Whole-cell proteome of wild-type Mycobacterium tuberculosis H37Rv grown in 7H9 broth [1-503 of 2515]

Wild-type Mycobacterium tuberculosis H37Rv was started on 7H11 agar, then grown in 7H9 broth with OADC supplement to mid-log phase without added riboflavin. It served as the untreated reference in a study of how the bacterium copes with excess riboflavin, the precursor of the flavin cofactors FMN and FAD. Cells were bead-beaten in acetonitrile/methanol/water. The protein pellet left after removing the metabolite extract was digested with trypsin and measured by label-free data-independent acquisition.

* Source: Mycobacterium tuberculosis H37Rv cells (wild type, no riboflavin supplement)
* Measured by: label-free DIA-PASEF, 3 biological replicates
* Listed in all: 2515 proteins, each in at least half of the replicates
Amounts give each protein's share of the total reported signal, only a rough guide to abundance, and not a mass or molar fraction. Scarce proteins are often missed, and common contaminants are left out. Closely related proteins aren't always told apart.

Rank,Gene,Name,Abundance (ppm)
1,groEL2,Chaperonin GroEL 2,15000
2,Rv2159c,Alkyl hydroperoxide reductase Rv2159c,12000
3,lldD,Putative L-lactate dehydrogenase,11000
4,metE,5-methyltetrahydropteroyltriglutamate--homocysteine methyltransferase,8800
5,hupB,DNA-binding protein HupB,8300
6,dnaK,Chaperone protein DnaK,8100
7,atpD,ATP synthase subunit beta,7400
8,atpA,ATP synthase subunit alpha,7000
9,iniB,Isoniazid-induced protein IniB,6500
10,glnA1,Glutamine synthetase,5900
11,Rv1871c,Conserved protein,5200
12,eccA5,ESX-5 secretion system protein EccA5,5000
13,dhmA1,Haloalkane dehalogenase 1,4900
14,tuf,Elongation factor Tu,4800
15,rpoB,DNA-directed RNA polymerase subunit beta,4400
16,ahcY,Adenosylhomocysteinase,4300
17,eccB3,ESX-3 secretion system ATPase EccB3,4300
18,rpoC,DNA-directed RNA polymerase subunit beta',4200
19,fadD32,Long-chain-fatty-acid--AMP ligase FadD32,4100
20,eccD3,ESX-3 secretion system protein EccD3,4100
21,serA,D-3-phosphoglycerate dehydrogenase,4100
22,aceE,Pyruvate dehydrogenase E1 component,4100
23,eccA3,ESX-3 secretion system protein EccA3,3800
24,pks13,Polyketide synthase Pks13,3800
25,katG,Catalase-peroxidase,3800
26,etfA,Electron transfer flavoprotein subunit alpha,3600
27,dlaT,Dihydrolipoyllysine-residue acetyltransferase component of pyruvate dehydrogenase complex,3600
28,acpM,Meromycolate extension acyl carrier protein,3600
29,rpoA,DNA-directed RNA polymerase subunit alpha,3600
30,PPE18,PPE family protein PPE18,3600
31,eccC3,ESX-3 secretion system protein EccC3,3400
32,fadD2,Probable fatty-acid-CoA ligase FadD2 (fatty-acid-CoA synthetase) (fatty-acid-CoA synthase),3300
33,hbhA,Heparin-binding hemagglutinin,3300
34,Rv0248c,Probable succinate dehydrogenase [iron-sulfur subunit] (succinic dehydrogenase),3200
35,hspX,Alpha-crystallin,3200
36,fadD31,Probable acyl-CoA ligase FadD31 (acyl-CoA synthetase) (acyl-CoA synthase),3200
37,accA3,Biotin-dependent acyl-coenzyme A carboxylase alpha3 subunit,3100
38,Rv1488,Uncharacterized protein Rv1488,3100
39,Rv0580c,Conserved protein,3000
40,fbpA,Diacylglycerol acyltransferase/mycolyltransferase Ag85A,3000
41,Rv1544,Possible ketoacyl reductase,2900
42,groEL1,Chaperonin GroEL 1,2900
43,Rv3224,Possible iron-regulated short-chain dehydrogenase/reductase,2900
44,gltA2,Citrate synthase 1,2900
45,lsr2,Nucleoid-associated protein Lsr2,2800
46,icl,Isocitrate lyase,2800
47,Rv2161c,Conserved protein,2800
48,rpsD,Small ribosomal subunit protein uS4,2700
49,bfrB,Bacterioferritin BfrB,2700
50,eccE3,ESX-3 secretion system protein EccE3,2500
51,rpsR1,Small ribosomal subunit protein bS18A,2500
52,moxR1,Chaperone MoxR1,2400
53,sucC,Succinate--CoA ligase [ADP-forming] subunit beta,2400
54,mkl,Probable ribonucleotide transport ATP-binding protein mkl,2400
55,crp,CRP-like cAMP-activated global transcriptional regulator,2400
56,rpsQ,Small ribosomal subunit protein uS17,2400
57,fadA2,Probable acetyl-CoA acyltransferase FadA2 (3-ketoacyl-CoA thiolase) (beta-ketothiolase),2400
58,groES,Co-chaperonin GroES,2400
59,acn,Aconitate hydratase A,2400
60,Rv1543,Uncharacterized oxidoreductase Rv1543,2300
61,pks4,Probable polyketide beta-ketoacyl synthase Pks4,2300
62,rpsM,Small ribosomal subunit protein uS13,2300
63,pnp,Polyribonucleotide nucleotidyltransferase,2300
64,gap,Glyceraldehyde-3-phosphate dehydrogenase,2300
65,Rv0148,Putative short-chain type dehydrogenase/reductase Rv0148,2300
66,pknD,Serine/threonine-protein kinase PknD,2300
67,glgP,Glycogen phosphorylase,2200
68,fadA3,Probable beta-ketoacyl CoA thiolase FadA3,2200
69,eno,Enolase,2200
70,rpsC,Small ribosomal subunit protein uS3,2100
71,rho,Transcription termination factor Rho,2100
72,Rv1636,Universal stress protein Rv1636,2100
73,pstS1,Phosphate-binding protein PstS 1,2100
74,mihF,Integration host factor,2000
75,fbpB,Diacylglycerol acyltransferase/mycolyltransferase Ag85B,2000
76,fadD28,Long-chain-fatty-acid--AMP ligase FadD28,2000
77,fabG4,3-oxoacyl-[acyl-carrier-protein] reductase [NADH],1900
78,atpFH,ATP synthase subunit b-delta,1900
79,Rv1771,"L-gulono-1,4-lactone dehydrogenase",1900
80,rplJ,Large ribosomal subunit protein uL10,1900
81,fadA,Putative acyltransferase Rv0859,1900
82,fadE25,Probable acyl-CoA dehydrogenase FadE25,1900
83,rplW,Large ribosomal subunit protein uL23,1900
84,qcrB,Cytochrome bc1 complex cytochrome b subunit,1900
85,rplD,Large ribosomal subunit protein uL4,1900
86,fusA,Elongation factor G,1900
87,cysA1,Putative thiosulfate sulfurtransferase,1800
88,icd-2,Isocitrate dehydrogenase [NADP] 2,1800
89,rplR,Large ribosomal subunit protein uL18,1800
90,sucD,Succinate--CoA ligase [ADP-forming] subunit alpha,1800
91,Rv1404,Probable transcriptional regulatory protein,1800
92,mas,Probable multifunctional mycocerosic acid synthase membrane-associated Mas,1800
93,Rv1919c,Conserved protein,1800
94,Rv0183,Monoacylglycerol lipase,1800
95,clpC1,ATP-dependent Clp protease ATP-binding subunit ClpC1,1800
96,echA8,Probable enoyl-CoA hydratase EchA8,1800
97,Rv2140c,UPF0098 protein Rv2140c,1800
98,mdh,Malate dehydrogenase,1800
99,rplP,Large ribosomal subunit protein uL16,1800
100,fadB,Probable fatty oxidation protein FadB,1700
101,Rv0831c,Conserved protein,1700
102,clpB,Chaperone protein ClpB,1700
103,etfB,Electron transfer flavoprotein subunit beta,1700
104,rpsA,Small ribosomal subunit protein bS1,1700
105,rpsB,Small ribosomal subunit protein uS2,1600
106,echA3,Probable enoyl-CoA hydratase EchA3 (enoyl hydrase) (unsaturated acyl-CoA hydratase) (crotonase),1600
107,cydA,Probable integral membrane cytochrome D ubiquinol oxidase (subunit I) CydA (cytochrome BD-I oxidase subunit I),1600
108,rplO,Large ribosomal subunit protein uL15,1600
109,rplI,Large ribosomal subunit protein bL9,1600
110,pepA,Probable cytosol aminopeptidase,1600
111,Rv0088,Uncharacterized protein Rv0088,1600
112,secE2,Calcium dodecin,1600
113,infB,Translation initiation factor IF-2,1600
114,rplF,Large ribosomal subunit protein uL6,1600
115,clpP2,ATP-dependent Clp protease proteolytic subunit 2,1600
116,glcB,Malate synthase G,1600
117,rplV,Large ribosomal subunit protein uL22,1600
118,fumC,Fumarate hydratase class II,1600
119,fadE5,Broad-specificity linear acyl-CoA dehydrogenase FadE5,1500
120,rplN,Large ribosomal subunit protein uL14,1500
121,rpsH,Small ribosomal subunit protein uS8,1500
122,htpG,Chaperone protein HtpG,1500
123,pgk,Phosphoglycerate kinase,1500
124,rplX,Large ribosomal subunit protein uL24,1500
125,Rv3193c,UPF0182 protein Rv3193c,1500
126,lpdC,Dihydrolipoyl dehydrogenase,1500
127,tsf,Elongation factor Ts,1500
128,gabD2,Putative succinate-semialdehyde dehydrogenase [NADP(+)] 2,1500
129,Rv3311,Conserved protein,1500
130,inhA,Enoyl-[acyl-carrier-protein] reductase [NADH],1500
131,ppiA,Peptidyl-prolyl cis-trans isomerase A,1500
132,ettA,Energy-dependent translational throttle protein EttA,1500
133,ppiB,Probable peptidyl-prolyl cis-trans isomerase B,1500
134,ilvC,Ketol-acid reductoisomerase (NADP(+)),1500
135,Rv0730,GCN5-related N-acetyltransferase,1400
136,sppA,Possible protease IV SppA (endopeptidase IV) (signal peptide peptidase),1400
137,rplA,Large ribosomal subunit protein uL1,1400
138,secA1,Protein translocase subunit SecA 1,1400
139,echA16,Probable enoyl-CoA hydratase EchA16 (enoyl hydrase) (unsaturated acyl-CoA hydratase) (crotonase),1400
140,fba,Fructose-bisphosphate aldolase,1400
141,rplL,Large ribosomal subunit protein bL12,1400
142,ssb,Single-stranded DNA-binding protein,1400
143,infC,Translation initiation factor IF-3,1400
144,rplE,Large ribosomal subunit protein uL5,1400
145,Rv3528c,Unknown protein,1400
146,relA,Bifunctional (p)ppGpp synthase/hydrolase RelA,1400
147,fadE10,Probable acyl-CoA dehydrogenase FadE10,1400
148,lprG,Lipoarabinomannan carrier protein LprG,1400
149,Rv2536,Probable conserved transmembrane protein,1400
150,lprA,Lipoprotein LprA,1400
151,Rv0281,Putative S-adenosyl-L-methionine-dependent methyltransferase Rv0281,1300
152,eccA1,ESX-1 secretion system protein EccA1,1300
153,rplM,Large ribosomal subunit protein uL13,1300
154,Rv0686,Probable membrane protein,1300
155,rpsL,Small ribosomal subunit protein uS12,1300
156,metK,S-adenosylmethionine synthase,1300
157,nrdE,Ribonucleoside-diphosphate reductase subunit alpha,1300
158,Rv3720,Probable fatty acid methyltransferase Rv3720,1300
159,tig,Trigger factor,1300
160,Rv2520c,Possible conserved membrane protein,1300
161,fadD15,Long-chain-fatty-acid--CoA ligase FadD15,1300
162,pntB,,1300
163,hsp,Heat shock protein Hsp (heat-stress-induced ribosome-binding protein A),1300
164,Rv0480c,Hydrolase Rv0480c,1300
165,Rv1264,pH-sensitive adenylate cyclase Rv1264,1300
166,Rv2226,Uncharacterized protein Rv2226,1300
167,Rv2721c,Possible conserved transmembrane alanine and glycine rich protein,1300
168,glnA2,Glutamine synthetase,1200
169,rpsJ,Small ribosomal subunit protein uS10,1200
170,Rv2129c,Probable oxidoreductase,1200
171,glyA1,Serine hydroxymethyltransferase 1,1200
172,rpsG,Small ribosomal subunit protein uS7,1200
173,htdX,3-hydroxyacyl-thioester dehydratase X,1200
174,dapD,"2,3,4,5-tetrahydropyridine-2,6-dicarboxylate N-succinyltransferase",1200
175,hadB,(3R)-hydroxyacyl-ACP dehydratase subunit HadB,1200
176,Rv2054,Conserved protein,1200
177,Rv0530,Conserved protein,1200
178,pckG,Phosphoenolpyruvate carboxykinase [GTP],1200
179,desA1,Putative acyl-[acyl-carrier-protein] desaturase DesA1,1200
180,cds1,L-cysteine desulfhydrase Cds1,1100
181,pntAa,Probable NAD(P) transhydrogenase (subunit alpha) PntAa [first part,1100
182,Rv2091c,Uncharacterized protein Rv2091c,1100
183,murE,"UDP-N-acetylmuramoyl-L-alanyl-D-glutamate--2,6-diaminopimelate ligase",1100
184,ilvX,Putative acetolactate synthase large subunit IlvX,1100
185,ppsE,Phenolphthiocerol/phthiocerol polyketide synthase subunit E,1100
186,moaB2,,1100
187,tkt,Transketolase,1100
188,rplT,Large ribosomal subunit protein bL20,1100
189,pheT,Phenylalanine--tRNA ligase beta subunit,1100
190,fadE24,Probable acyl-CoA dehydrogenase FadE24,1100
191,Rv3814c,Possible acyltransferase,1100
192,Rv1598c,Conserved protein,1100
193,espC,ESX-1 secretion-associated protein EspC,1100
194,Rv0227c,Probable conserved membrane protein,1100
195,Rv1144,Uncharacterized oxidoreductase Rv1144,1100
196,rplK,Large ribosomal subunit protein uL11,1100
197,rne,Ribonuclease E,1100
198,wag31,Cell wall synthesis protein Wag31,1100
199,hns,Histone-like protein Rv3852,1100
200,gdh,NAD-specific glutamate dehydrogenase,1100
201,Rv0247c,Probable succinate dehydrogenase [iron-sulfur subunit] (succinic dehydrogenase),1100
202,htdY,3-hydroxyacyl-thioester dehydratase Y,1100
203,atpG,ATP synthase gamma chain,1100
204,rpsS,Small ribosomal subunit protein uS19,1000
205,pyk,Pyruvate kinase,1000
206,echA21,Possible enoyl-CoA hydratase EchA21 (enoyl hydrase) (unsaturated acyl-CoA hydratase) (crotonase),1000
207,rplC,Large ribosomal subunit protein uL3,1000
208,Rv3099c,Conserved protein,1000
209,rpsT,Small ribosomal subunit protein bS20,1000
210,Rv3722c,Aspartate aminotransferase,1000
211,Rv3816c,Possible acyltransferase,1000
212,hom,Homoserine dehydrogenase,1000
213,Rv1683,Possible bifunctional enzyme,1000
214,rpsE,Small ribosomal subunit protein uS5,1000
215,pks3,Probable polyketide beta-ketoacyl synthase Pks3,1000
216,Rv3463,Conserved protein,1000
217,lpqD,Probable conserved lipoprotein LpqD,1000
218,kgd,Multifunctional 2-oxoglutarate metabolism enzyme,990
219,Rv1703c,Probable O-methyltransferase Rv1703c,990
220,drrA,Doxorubicin resistance ATP-binding protein DrrA,990
221,trpC,Indole-3-glycerol phosphate synthase,990
222,Rv0523c,Conserved protein,980
223,cwsA,Cell wall synthesis protein CwsA,980
224,guaB1,GMP reductase,980
225,fadB2,3-hydroxybutyryl-CoA dehydrogenase,980
226,Rv3269,Conserved protein,970
227,dnaJ1,Chaperone protein DnaJ 1,970
228,Rv1869c,Probable reductase,960
229,fhaA,FHA domain-containing protein FhaA,960
230,fas,Probable fatty acid synthase Fas (fatty acid synthetase),960
231,nuoG,NADH-quinone oxidoreductase subunit G,950
232,serC,Phosphoserine aminotransferase,940
233,ctaC,Cytochrome c oxidase subunit 2,930
234,desA2,Putative acyl-[acyl-carrier-protein] desaturase DesA2,920
235,sodB,Superoxide dismutase [Fe],920
236,atpF,ATP synthase subunit b,920
237,pks2,Phthioceranic/hydroxyphthioceranic acid synthase,920
238,fgd1,F420-dependent glucose-6-phosphate dehydrogenase,920
239,cspB,Probable cold shock-like protein B CspB,910
240,adoK,Adenosine kinase,910
241,prs,Ribose-phosphate pyrophosphokinase,910
242,cbs,Probable cystathionine beta-synthase Rv1077,900
243,rplB,Large ribosomal subunit protein uL2,900
244,Rv2971,Aldo-keto reductase Rv2971,900
245,Rv2952,Phthiotriol/phenolphthiotriol dimycocerosates methyltransferase,900
246,sseA,Putative thiosulfate sulfurtransferase SseA,890
247,Rv1245c,Probable short-chain type dehydrogenase/reductase,890
248,guaA,GMP synthase [glutamine-hydrolyzing],890
249,qcrA,Cytochrome bc1 complex Rieske iron-sulfur subunit,880
250,Rv2969c,Possible conserved membrane or secreted protein,870
251,Rv0120c,Elongation factor G-like protein,870
252,Rv0007,Uncharacterized protein Rv0007,860
253,rplU,Large ribosomal subunit protein bL21,860
254,pks5,Mycocerosic acid synthase-like polyketide synthase,860
255,htrA1,Probable serine protease HtrA1,860
256,ftsE,Cell division ATP-binding protein FtsE,850
257,mmpL3,Trehalose monomycolate exporter MmpL3,850
258,gltB,Glutamate synthase [NADPH] large chain,850
259,Rv1006,Unknown protein,850
260,ffh,Signal recognition particle protein,850
261,fadD7,Probable fatty-acid-CoA ligase FadD7 (fatty-acid-CoA synthetase) (fatty-acid-CoA synthase),850
262,fadE23,Probable acyl-CoA dehydrogenase FadE23,850
263,Rv2566,Long conserved protein,850
264,leuB,3-isopropylmalate dehydrogenase,840
265,Rv1072,Probable conserved transmembrane protein,840
266,Rv1770,Conserved protein,840
267,tgs2,Probable diacyglycerol O-acyltransferase tgs2,830
268,Rv2715,Uncharacterized protein Rv2715,830
269,ideR,Iron-dependent repressor IdeR,830
270,Rv1480,Uncharacterized protein Rv1480,830
271,rplS,Large ribosomal subunit protein bL19,830
272,moxR2,Probable methanol dehydrogenase transcriptional regulatory protein MoxR2,820
273,gyrB,DNA gyrase subunit B,820
274,polA,DNA polymerase I,820
275,echA5,Probable enoyl-CoA hydratase EchA5 (enoyl hydrase) (unsaturated acyl-CoA hydratase) (crotonase),820
276,Rv3520c,Putative coenzyme F420-dependent oxidoreductase Rv3520c,820
277,enc,Type 1 encapsulin shell protein,820
278,Rv3090,Protease Rv3090,810
279,Rv0144,Probable transcriptional regulatory protein (possibly TetR-family),800
280,TB16.3,Conserved protein TB16.3,800
281,Rv1261c,F420H(2)-dependent quinone reductase Rv1261c,800
282,fadE22,Probable acyl-CoA dehydrogenase FadE22,800
283,Rv2280,Uncharacterized FAD-linked oxidoreductase Rv2280,800
284,lpqH,Lipoprotein LpqH,790
285,cdh,Probable CDP-diacylglycerol pyrophosphatase,790
286,Rv0147,Probable aldehyde dehydrogenase (NAD+) dependent,790
287,espI,ESX-1 secretion-associated protein EspI,790
288,Rv3197,Probable conserved ATP-binding protein ABC transporter,790
289,Rv3273,Probable transmembrane carbonic anhydrase (carbonate dehydratase) (carbonic dehydratase),790
290,nusG,Transcription termination/antitermination protein NusG,780
291,argG,Argininosuccinate synthase,780
292,bfr,Bacterioferritin BfrA,780
293,valS,Valine--tRNA ligase,780
294,tal,Transaldolase,780
295,Rv0293c,Conserved protein,770
296,proA,Gamma-glutamyl phosphate reductase,770
297,rpsI,Small ribosomal subunit protein uS9,770
298,Rv0426c,Possible transmembrane protein,770
299,Rv0613c,Unknown protein,770
300,bpoC,Putative non-heme bromoperoxidase BpoC,760
301,ilvD,Dihydroxy-acid dehydratase,760
302,Rv1875,Conserved protein,760
303,espR,Nucleoid-associated protein EspR,760
304,ddn,Deazaflavin-dependent nitroreductase,760
305,gyrA,DNA gyrase subunit A,760
306,mce1D,Mce-family protein Mce1D,760
307,ctpV,Probable copper-exporting P-type ATPase V,760
308,ftsY,Signal recognition particle receptor FtsY,750
309,Rv2563,Uncharacterized ABC transporter permease Rv2563,750
310,phoP,Possible two component system response transcriptional positive regulator PhoP,750
311,secA2,Protein translocase subunit SecA 2,740
312,nadB,L-aspartate oxidase,740
313,ndhA,Type II NADH:quinone oxidoreductase NdhA,740
314,pstS2,Phosphate-binding protein PstS 2,740
315,bacA,Hydrophilic compounds import ATP-binding/permease protein BacA,740
316,sigA,RNA polymerase sigma factor SigA,740
317,mabA,3-oxoacyl-[acyl-carrier-protein] reductase MabA,740
318,ino1,Inositol-3-phosphate synthase,730
319,pdxS,Pyridoxal 5'-phosphate synthase subunit PdxS,730
320,kasB,3-oxoacyl-[acyl-carrier-protein] synthase 2,730
321,lpqG,Probable conserved lipoprotein LpqG,730
322,mce1F,Mce-family protein Mce1F,730
323,sdhA,Probable succinate dehydrogenase (flavoprotein subunit) SdhA (succinic dehydrogenase) (fumarate reductase) (fumarate dehydrogenase) (fumaric hydrogenase),730
324,fadD6,Medium/long-chain-fatty-acid--CoA ligase FadD6,730
325,Rv0566c,Nucleotide-binding protein Rv0566c,720
326,Rv2953,Trans-acting enoyl reductase,720
327,Rv0180c,Probable conserved transmembrane protein,720
328,tesA,Thioesterase TesA,720
329,moeW,Possible molybdopterin biosynthesis protein MoeW,710
330,aroG,Phospho-2-dehydro-3-deoxyheptonate aldolase AroG,710
331,serB2,Phosphoserine phosphatase SerB2,710
332,Rv3205c,Conserved protein,710
333,topA,DNA topoisomerase 1,710
334,ppm1,Bifunctional apolipoprotein N-acyltransferase/polyprenol monophosphomannose synthase,710
335,mprA,Response regulator MprA,710
336,asd,Aspartate-semialdehyde dehydrogenase,700
337,Rv2263,Possible oxidoreductase,700
338,espG5,ESX-5 secretion-associated protein EspG5,700
339,ilvA,L-threonine dehydratase biosynthetic IlvA,700
340,Rv1443c,Unknown protein,700
341,Rv1260,Uncharacterized protein Rv1260,690
342,pspA,PspA protein,690
343,gatB,Aspartyl/glutamyl-tRNA(Asn/Gln) amidotransferase subunit B,690
344,lipM,Probable carboxylic ester hydrolase LipM,690
345,Rv1234,Probable transmembrane protein,680
346,hemD,Probable uroporphyrin-III C-methyltransferase HemD (uroporphyrinogen III methylase) (urogen III methylase) (SUMT) (urogen III methylase) (UROM),680
347,rpmA,Large ribosomal subunit protein bL27,680
348,Rv2564,Uncharacterized ABC transporter ATP-binding protein Rv2564,670
349,accD5,Biotin-dependent acetyl-/propionyl-coenzyme A carboxylase beta5 subunit,670
350,Rv3850,Conserved protein,670
351,gpsA2,Glycerol-3-phosphate dehydrogenase [NAD(P)+] 2,670
352,fadE4,Probable acyl-CoA dehydrogenase FadE4,670
353,acsA,Acetyl-coenzyme A synthetase,670
354,Rv3401,Uncharacterized glycosyl hydrolase Rv3401,670
355,pfkA,ATP-dependent 6-phosphofructokinase,670
356,accD6,Biotin-dependent acetyl-/propionyl-coenzyme A carboxylase beta6 subunit,670
357,lppX,Putative phthiocerol dimycocerosate transporter LppX,660
358,eccB1,ESX-1 secretion system ATPase EccB1,660
359,fadB4,Probable NADPH quinone oxidoreductase FadB4 (NADPH:quinone reductase) (zeta-crystallin),660
360,gltX,Glutamate--tRNA ligase,660
361,pdtaR,Transcriptional regulatory protein PdtaR,660
362,dnaN,Beta sliding clamp,660
363,ispG,4-hydroxy-3-methylbut-2-en-1-yl diphosphate synthase (flavodoxin),650
364,Rv0146,Putative S-adenosyl-L-methionine-dependent methyltransferase Rv0146,650
365,Rv2951c,Phthiodiolone/phenolphthiodiolone dimycocerosates ketoreductase,650
366,Rv2623,Universal stress protein Rv2623,650
367,fadD26,Long-chain-fatty-acid--AMP ligase FadD26,640
368,pepA,Probable serine protease PepA (serine proteinase) (MTB32A),640
369,dhaA,Haloalkane dehalogenase 3,640
370,Rv1855c,Possible oxidoreductase,640
371,Rv0383c,Possible conserved secreted protein,640
372,echA6,Probable enoyl-CoA hydratase EchA6,640
373,ileS,Isoleucine--tRNA ligase,640
374,pepN,Probable aminopeptidase N PepN (Lysyl aminopeptidase) (LYS-AP) (alanine aminopeptidase),640
375,Rv3087,Putative diacyglycerol O-acyltransferase Rv3087,640
376,clpP1,ATP-dependent Clp protease proteolytic subunit 1,640
377,rpmB2,Large ribosomal subunit protein bL28B,630
378,sthA,Probable soluble pyridine nucleotide transhydrogenase,630
379,pstS3,Phosphate-binding protein PstS 3,630
380,pknH,Serine/threonine-protein kinase PknH,630
381,Rv0457c,Probable peptidase,630
382,rpsF,Small ribosomal subunit protein bS6,630
383,Rv3094c,Hydroxylase,630
384,rpsK,Small ribosomal subunit protein uS11,620
385,Rv1215c,Conserved protein,620
386,fprA,NADPH-ferredoxin reductase FprA,620
387,ogt,Methylated-DNA--protein-cysteine methyltransferase,620
388,fbpC,Diacylglycerol acyltransferase/mycolyltransferase Ag85C,620
389,rpsO,Small ribosomal subunit protein uS15,620
390,map,Methionine aminopeptidase 2,610
391,lpqN,Lipoprotein LpqN,610
392,vapC10,Ribonuclease VapC10,610
393,amiC,Putative amidase AmiC,610
394,mmsA,Probable methylmalonate-semialdehyde dehydrogenase MmsA (methylmalonic acid semialdehyde dehydrogenase) (MMSDH),610
395,Rv2955c,Conserved protein,610
396,mmaA4,Hydroxymycolate synthase MmaA4,610
397,Rv0077c,Probable oxidoreductase,610
398,Rv3292,2-oxoadipate dioxygenase/decarboxylase,610
399,Rv0044c,Possible oxidoreductase,610
400,esxL,ESAT-6-like protein EsxL,600
401,Rv3683,Conserved protein,600
402,fadE2,Probable acyl-CoA dehydrogenase FadE2,600
403,Rv3200c,Possible transmembrane cation transporter,600
404,Rv1531,Conserved protein,600
405,proS,Proline--tRNA ligase,600
406,Rv0647c,Uncharacterized protein Rv0647c,600
407,glyQS,Glycine--tRNA ligase,600
408,ahpC,Alkyl hydroperoxide reductase C,600
409,kdc,Alpha-keto-acid decarboxylase,590
410,rbfA,Ribosome-binding factor A,590
411,eccCb1,ESX-1 secretion system protein EccCb1,590
412,mak,Maltokinase,590
413,folD,Bifunctional protein FolD,590
414,alaS,Alanine--tRNA ligase,590
415,Rv1194c,Conserved protein,590
416,Rv0576,Probable transcriptional regulatory protein (possibly ArsR-family),580
417,leuS,Leucine--tRNA ligase,580
418,eccC5,ESX-5 secretion system protein EccC5,580
419,rpmE,Large ribosomal subunit protein bL31,580
420,Rv2778c,Conserved protein,580
421,ppsC,Phenolphthiocerol/phthiocerol polyketide synthase subunit C,580
422,mtrA,DNA-binding response regulator MtrA,580
423,Rv1179c,Unknown protein,580
424,Rv0926c,"2,4-diaminopentanoate dehydrogenase C-terminal domain-containing protein",580
425,Rv1751,Probable oxidoreductase,580
426,ftsH,ATP-dependent zinc metalloprotease FtsH,580
427,Rv0525,Uncharacterized protein Rv0525,580
428,Rv2893,Possible oxidoreductase,570
429,lipN,Carboxylic ester hydrolase LipN,570
430,glmS,Glutamine--fructose-6-phosphate aminotransferase [isomerizing],570
431,korA,2-oxoglutarate oxidoreductase subunit KorA,570
432,wbbL,N-acetylglucosaminyl-diphospho-decaprenol L-rhamnosyltransferase,570
433,Rv0731c,Putative S-adenosyl-L-methionine-dependent methyltransferase Rv0731c,570
434,Rv0042c,Possible transcriptional regulatory protein (probably MarR-family),570
435,Rv0854,Conserved protein,570
436,Rv2305,Uncharacterized protein Rv2305,570
437,Rv2172c,Conserved protein,560
438,bkdC,Dihydrolipoyllysine-residue acyltransferase component of branched-chain alpha-ketoacid dehydrogenase complex,560
439,dhmA2,Haloalkane dehalogenase 2,560
440,Rv1836c,Uncharacterized protein Rv1836c,560
441,ctpC,Manganese-exporting P-type ATPase,560
442,frr,Ribosome-recycling factor,560
443,echA1,Probable enoyl-CoA hydratase EchA1 (enoyl hydrase) (unsaturated acyl-CoA hydratase) (crotonase),560
444,whiA,Probable cell division protein WhiA,550
445,Rv1481,UPF0353 protein Rv1481,550
446,fadA4,Probable acetyl-CoA acetyltransferase,550
447,ask,Aspartokinase,550
448,hrp1,Hypoxic response protein 1,550
449,lysS1,Lysine--tRNA ligase 1,550
450,rpsP,Small ribosomal subunit protein bS16,550
451,Rv3438,Conserved protein,550
452,Rv2345,UPF0603 protein Rv2345,550
453,ald,Alanine dehydrogenase,550
454,Rv2449c,Putative trans-acting enoyl reductase Rv2449c,540
455,Rv2061c,Conserved protein,540
456,rmlA,Glucose-1-phosphate thymidylyltransferase,540
457,tatA,Sec-independent protein translocase protein TatA,540
458,glfT2,Galactofuranosyltransferase GlfT2,540
459,glgE,"Alpha-1,4-glucan:maltose-1-phosphate maltosyltransferase",540
460,grcC1,Nonaprenyl diphosphate synthase,540
461,lppZ,Probable conserved lipoprotein LppZ,540
462,rplQ,Large ribosomal subunit protein bL17,540
463,citA,Putative citrate synthase 2,540
464,trpE,Anthranilate synthase component 1,530
465,Rv2298,Uncharacterized oxidoreductase Rv2298,530
466,grpE,Protein GrpE,530
467,nadA,Quinolinate synthase,530
468,uvrA,UvrABC system protein A,530
469,proC,Pyrroline-5-carboxylate reductase,530
470,prcB,Proteasome subunit beta,530
471,Rv3747,Conserved protein,530
472,glmU,Bifunctional protein GlmU,530
473,PPE51,Transporter PPE51,530
474,ephG,Epoxide hydrolase EphG,530
475,ephD,Probable oxidoreductase EphD,530
476,Rv3778c,Uncharacterized protein Rv3778c,520
477,bcpB,Putative peroxiredoxin Rv1608c,520
478,qor,Probable quinone reductase Qor (NADPH:quinone reductase) (zeta-crystallin homolog protein),520
479,fadD29,4-hydroxyphenylalkanoate adenylyltransferase,520
480,dop,Pup deamidase/depupylase,520
481,dnaA,Chromosomal replication initiator protein DnaA,510
482,Rv3818,Putative Rieske 2Fe-2S iron-sulfur protein Rv3818,510
483,Rv3127,Uncharacterized protein Rv3127,510
484,rmlB,"dTDP-glucose 4,6-dehydratase",510
485,adhC,NADP-dependent alcohol dehydrogenase C,510
486,kasA,3-oxoacyl-[acyl-carrier-protein] synthase 1,510
487,secD,Protein translocase subunit SecD,510
488,manB,Mannose-1-phosphate guanylyltransferase,510
489,Rv0433,Putative glutamate--cysteine ligase 2,510
490,ftsZ,Cell division protein FtsZ,510
491,tpx,Thiol peroxidase,510
492,Rv3671c,Serine protease Rv3671c,500
493,fadD21,Putative fatty-acid--CoA ligase FadD21,500
494,fadD36,Probable fatty-acid-CoA ligase FadD36 (fatty-acid-CoA synthetase) (fatty-acid-CoA synthase),500
495,Rv1324,Uncharacterized protein Rv1324,500
496,trpB,Tryptophan synthase beta chain,500
497,Rv3678c,Conserved protein,500
498,ilvB1,Acetolactate synthase large subunit IlvB1,500
499,Rv0992c,5-formyltetrahydrofolate cyclo-ligase,490
500,Rv2731,Conserved alanine and arginine rich protein,490
501,Rv1533,Putative monooxygenase Rv1533,490
502,sigK,ECF RNA polymerase sigma factor SigK,490
503,ndh,Type II NADH:quinone oxidoreductase Ndh,490

Values are each protein's percentage share of the total measured intensity, not absolute amounts. Chaperones (GroEL2, DnaK), ATP synthase subunits, elongation factor Tu and RNA polymerase subunits rank near the top, as expected for actively growing cells. Several ESX-3 secretion system components (EccA3, EccB3, EccC3, EccD3, EccE3) are prominent; this system is linked to iron and zinc acquisition. Enzymes of mycolic acid synthesis such as Pks13, FadD32 and AcpM are also abundant.